Title: Saccharomyces cerevisiae HST2 (NAD-dependent protein deacetylase HST2)

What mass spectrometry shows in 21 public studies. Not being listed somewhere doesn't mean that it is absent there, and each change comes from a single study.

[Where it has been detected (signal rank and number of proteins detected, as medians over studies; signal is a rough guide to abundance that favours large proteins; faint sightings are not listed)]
meiotic cells | #1700 of 2600 (1 study)
cultured cells | #2300 of 4000 (18 studies, middle half 1900 to 2600)

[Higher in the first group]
diploid SK1 budding yeast cells | 10 h vs 0 h in sporulation medium | 2.1x (n=3)

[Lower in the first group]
Saccharomyces cerevisiae cells | 42 °C for 60 min vs 25 °C, wild type | quantified only in WT soluble 25C (n=3)
Saccharomyces cerevisiae cells | 42 °C for 60 min vs 25 °C, Hsf1-depleted Msn2/4-deleted cells | quantified only in Mutant soluble 25C (n=3)
Saccharomyces cerevisiae cells | 37 °C for 60 min vs 25 °C, Hsf1-depleted Msn2/4-deleted cells | quantified only in Mutant soluble 25C (n=3)
Saccharomyces cerevisiae BY4741 cells | 2 h glycerol at 37°C vs glucose, wild type | 1.9x (n=4)